== Cep78 (Centrosomal protein of 78 kDa), Mus musculus [Q6IRU7] ==

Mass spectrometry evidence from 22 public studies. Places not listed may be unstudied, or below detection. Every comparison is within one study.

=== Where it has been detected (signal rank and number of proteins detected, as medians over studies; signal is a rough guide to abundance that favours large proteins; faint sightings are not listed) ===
- MIN6 cells | #2000 of 8300 (1 study)
- bone marrow-derived dendritic cells (Mus musculus with Murine coronavirus) | #1400 of 2600 (1 study)
- cortical GFP-negative cells | #2100 of 4700 (1 study)
- bone marrow-derived dendritic cells | #1600 of 2600 (1 study)
- round spermatids | #3300 of 7000 (1 study)
- spermatocytes | #4000 of 7000 (1 study)
- embryonic stem cells | #4500 of 7200 (3 studies, 3000 to 5600)
- RAW264.7 cells | #4300 of 6200 (1 study)
- posterior presomitic mesoderm | #4800 of 7800 (1 study)
- lung | #4900 of 7700 (4 studies, 3200 to 6400)
- spermatogonia | #4800 of 7300 (1 study)
- embryo head | #5000 of 7400 (1 study)
- anterior presomitic mesoderm | #5200 of 7500 (1 study)
- somites | #5200 of 7500 (1 study)
- brain | #6600 of 9900 (1 study)

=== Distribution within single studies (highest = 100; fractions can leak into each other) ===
- fractions of neural stem cells: cytosol 100, whole 64, nucleus 34

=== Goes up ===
- mouse embryonic stem cells (E14TG2a) differentiated towards epiblast-like cells | 48 h of epiblast-like cell induction vs untreated | 2x (n=4)
- mouse embryonic stem cells (E14TG2a) differentiated towards epiblast-like cells | 72 h of epiblast-like cell induction vs untreated | 2.4x (n=4)

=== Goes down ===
- splenic follicular B cells from mice, sorted and activated in culture with anti-IgM and IL-4 for 24 h | Myc knockout vs control | 1.8x (n=3)
- CD19+ B cells sorted from lymph nodes of adult C57BL/6 mice | LPS and IL-4 (24 h) vs naive | 2x (n=3)
- splenic CD23+ B cells from mice, purified and stimulated in vitro | TLR9 ligand added vs none, in wild-type B cells stimulated with anti-IgM and anti-CD40 | 1.3x (n=4)
- B cells purified from lymph nodes of adult C57BL/6 mice | anti-CD40 (40 h) vs naive | 4.9x (n=3)
- B cells purified from lymph nodes of adult C57BL/6 mice | anti-CD40 + IL-4 (40 h) vs naive | 3.5x (n=3)
- B cells purified from lymph nodes of adult C57BL/6 mice | anti-IgM (40 h) vs naive | 5.9x (n=3)
- B cells purified from lymph nodes of adult C57BL/6 mice | anti-IgM + anti-CD40 + IL-4 (40 h) vs naive | 6.6x (n=3)
- B cells purified from lymph nodes of adult C57BL/6 mice | anti-IgM + IL-4 (40 h) vs naive | 3.5x (n=3)
- CD8+ T cells from wild-type mice | CD3/CD28 stimulation for 48 h vs not stimulated, Foxk1 knockout | 2.2x (n=4)
- mouse Hepa1-6 hepatoma cells | 6-AN/Cys@ZIF-8 (24 h) vs untreated | 1.8x (n=4)

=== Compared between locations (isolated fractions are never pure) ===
- Mus musculus | GFP-positive interneurons vs GFP-negative cells, both sham | 3.6x lower (n=6)
- mouse neural stem cells | nucleus vs whole cell input | 1.8x lower (n=4)
- mouse neural stem cells | nucleus vs cytosol | 2.8x lower (n=4)

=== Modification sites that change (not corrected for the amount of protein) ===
- S658 phosphorylation (Q6IRU7): mouse embryonic stem cells grown in SILAC medium | cisplatin (5 µM, 4 h) vs untreated | 110x lower (n=6)
- S658 phosphorylation (Q6IRU7): mouse embryonic stem cells grown in SILAC medium | etoposide (0.5 µM, 4 h) vs untreated | 330x lower (n=2)